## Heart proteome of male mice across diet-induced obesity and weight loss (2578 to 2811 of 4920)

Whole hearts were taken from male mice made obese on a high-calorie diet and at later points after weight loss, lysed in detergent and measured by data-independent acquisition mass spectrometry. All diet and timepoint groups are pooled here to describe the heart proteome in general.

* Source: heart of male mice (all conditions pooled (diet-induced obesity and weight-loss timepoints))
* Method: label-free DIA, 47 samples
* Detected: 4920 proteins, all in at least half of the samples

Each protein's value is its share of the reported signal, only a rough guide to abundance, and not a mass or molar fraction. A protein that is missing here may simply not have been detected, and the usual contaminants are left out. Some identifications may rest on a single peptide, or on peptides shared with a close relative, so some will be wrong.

rank	gene	amount (ppm)	seen in
2578	Scn4b	13	47/47
2579	Shank2	13	47/47
2580	Cct6b	13	47/47
2581	Dcaf8	13	47/47
2582	Matr3	13	47/47
2583	Scn4a	13	40/47
2584	Dmpk	13	47/47
2585	Slc25a51	13	47/47
2586	Fbp1	13	47/47
2587	Pisd	13	47/47
2588	Aak1	13	47/47
2589	Stub1	13	47/47
2590	Rabggtb	13	47/47
2591	Uap1l1	13	47/47
2592	Bak1	13	47/47
2593	Cul4b	13	47/47
2594	Mcfd2	13	47/47
2595	Arhgef10l	13	47/47
2596	Apoc3	13	47/47
2597	Rnps1	12	47/47
2598	Arap3	12	47/47
2599	Gstt1	12	47/47
2600	Fmo2	12	47/47
2601	Agpat1	12	41/47
2602	Dnajb2	12	47/47
2603	Lbh	12	47/47
2604	Snx12	12	47/47
2605	Efr3a	12	47/47
2606	Epb41l2	12	47/47
2607	Txnip	12	47/47
2608	Cfd	12	47/47
2609	Get4	12	47/47
2610	Orm1	12	47/47
2611	Eif4e3	12	47/47
2612	Abcb1a	12	47/47
2613	Kpna6	12	47/47
2614	Lias	12	47/47
2615	Arhgef7	12	47/47
2616	Shmt1	12	47/47
2617	P04945	12	46/47
2618	Tspan7	12	47/47
2619	Cox15	12	47/47
2620	Ppp2r5c	12	47/47
2621	Naa50	12	47/47
2622	Pdlim3	12	47/47
2623	Col3a1	12	47/47
2624	Nckap1	12	47/47
2625	Tmem167a	12	47/47
2626	Tmem30a	12	47/47
2627	Stt3b	12	47/47
2628	Cutc	12	47/47
2629	Ufsp2	12	47/47
2630	Hypk	12	47/47
2631	Ptk2	12	47/47
2632	Klc4	12	47/47
2633	Lsm2	12	47/47
2634	Vars2	12	47/47
2635	Gphn	12	47/47
2636	Twf1	12	47/47
2637	Thbs1	12	47/47
2638	Nfia	12	47/47
2639	Ttc7b	12	47/47
2640	Atp6v0c	12	47/47
2641	Slc25a10	12	47/47
2642	Rap2c	12	47/47
2643	Gcat	12	47/47
2644	Gnpda2	12	47/47
2645	Nek9	12	47/47
2646	Dek	12	47/47
2647	Gpihbp1	12	47/47
2648	Sra1	12	47/47
2649	Tacc1	12	47/47
2650	Mup20	12	47/47
2651	Cmtm7	12	46/47
2652	Eri3	12	47/47
2653	Gga1	12	47/47
2654	Septin11	12	47/47
2655	Alpl	12	47/47
2656	Kank3	12	47/47
2657	Wdr37	12	47/47
2658	Elmod2	12	47/47
2659	Sgpl1	12	47/47
2660	Col5a2	12	47/47
2661	Pgm3	12	47/47
2662	Srp9	12	47/47
2663	Mrpl54	12	47/47
2664	Klf10	12	32/47
2665	Stxbp3	12	47/47
2666	Cd9	12	47/47
2667	Nudcd2	12	47/47
2668	Mrm1	12	47/47
2669	Ahcyl1	12	47/47
2670	Nenf	12	47/47
2671	Nt5c1a	12	47/47
2672	Mcrip2	12	47/47
2673	Sirt4	12	47/47
2674	Aarsd1	12	47/47
2675	Lsm8	12	47/47
2676	Prorsd1	12	47/47
2677	Ifi211	12	47/47
2678	Srp14	12	47/47
2679	Ctdnep1	12	46/47
2680	Csrp2	12	47/47
2681	Hdhd3	12	47/47
2682	Lipt2	12	47/47
2683	Prkab1	12	47/47
2684	Fastkd2	12	47/47
2685	Mtg1	12	47/47
2686	Usp10	12	47/47
2687	Galt	12	47/47
2688	Tns3	12	47/47
2689	Sema4b	12	45/47
2690	Osbpl8	12	47/47
2691	Vkorc1l1	12	47/47
2692	Ptbp3	12	47/47
2693	Nudt9	12	47/47
2694	Akt1	12	47/47
2695	Tmem35a	12	47/47
2696	Pon1	12	47/47
2697	Brox	12	47/47
2698	Gabarapl2	11	47/47
2699	Ubap2l	11	47/47
2700	Mmgt1	11	47/47
2701	Rbm14	11	47/47
2702	Slc25a35	11	47/47
2703	Fv1	11	47/47
2704	Dhx15	11	47/47
2705	Cbx1	11	44/47
2706	Ccny	11	47/47
2707	Commd2	11	47/47
2708	Fn3krp	11	47/47
2709	Lyn	11	47/47
2710	Stk39	11	47/47
2711	Stx12	11	47/47
2712	Niban1	11	47/47
2713	Mrpl51	11	47/47
2714	Snrpd1	11	47/47
2715	Phkb	11	47/47
2716	Enoph1	11	47/47
2717	Mtrfr	11	47/47
2718	Psme3	11	47/47
2719	Antxr2	11	47/47
2720	Naa10	11	47/47
2721	Naa20	11	47/47
2722	Carm1	11	47/47
2723	Mtor	11	47/47
2724	Ubxn6	11	47/47
2725	Fbl	11	47/47
2726	Trak1	11	47/47
2727	Ubxn4	11	47/47
2728	Trabd	11	47/47
2729	Hdac2	11	47/47
2730	Ist1	11	47/47
2731	Tmem88	11	44/47
2732	Kalrn	11	46/47
2733	Pgs1	11	47/47
2734	Ace	11	47/47
2735	Emc7	11	47/47
2736	Prkacb	11	47/47
2737	Bnip3	11	47/47
2738	Ifitm3	11	47/47
2739	Plxnb2	11	47/47
2740	Trappc4	11	47/47
2741	Flii	11	47/47
2742	Tpr	11	47/47
2743	Ccdc124	11	47/47
2744	Psmb10	11	44/47
2745	H2-Q10	11	47/47
2746	Macroh2a2	11	47/47
2747	Pf4	11	47/47
2748	Antkmt	11	47/47
2749	Tcp11l2	11	47/47
2750	L3hypdh	11	47/47
2751	Ube2z	11	47/47
2752	Dcun1d1	11	47/47
2753	Alas1	11	47/47
2754	Rbm24	11	47/47
2755	Urod	11	47/47
2756	Fbxo6	11	47/47
2757	Nans	11	47/47
2758	Mospd1	11	47/47
2759	P01644	11	47/47
2760	Ppm1f	11	47/47
2761	Itgb1bp2	11	47/47
2762	Mob1b/Mob1a	11	47/47
2763	Osgep	11	47/47
2764	Cope	11	47/47
2765	Ruvbl1	11	47/47
2766	Drg1	11	47/47
2767	Eef1akmt1	11	47/47
2768	Ranbp3	11	47/47
2769	Mrpl48	11	47/47
2770	Mrps12	11	47/47
2771	Vps4a	11	47/47
2772	Akt1s1	11	47/47
2773	Usp24	11	47/47
2774	Carhsp1	11	47/47
2775	Tbl1xr1	11	47/47
2776	Ubl4a	11	47/47
2777	Gar1	11	47/47
2778	Emc6	11	47/47
2779	Mapkapk2	11	47/47
2780	Mrps26	11	47/47
2781	Palm	11	47/47
2782	Lyz2	11	46/47
2783	Erc1	11	47/47
2784	Cotl1	11	47/47
2785	Rbp1	11	47/47
2786	Rcc1	11	47/47
2787	Snx2	11	47/47
2788	Clasp2	11	47/47
2789	Abhd5	11	47/47
2790	Ulk4	11	47/47
2791	Bag5	11	47/47
2792	Cirbp	11	47/47
2793	Clint1	11	47/47
2794	Mtrf1l	11	47/47
2795	Atp6v1e1	11	47/47
2796	Mrpl52	11	47/47
2797	Cpn2	11	47/47
2798	Clptm1	11	47/47
2799	Osbpl11	11	47/47
2800	Optn	11	47/47
2801	Endod1	11	47/47
2802	Fhl3	11	47/47
2803	Shank3	11	47/47
2804	Wipi1	11	47/47
2805	Rps6ka3	11	47/47
2806	C5	11	47/47
2807	Rnf214	10	47/47
2808	Tkfc	10	47/47
2809	Nr1h3	10	47/47
2810	Bpnt2	10	47/47
2811	Vps13a	10	47/47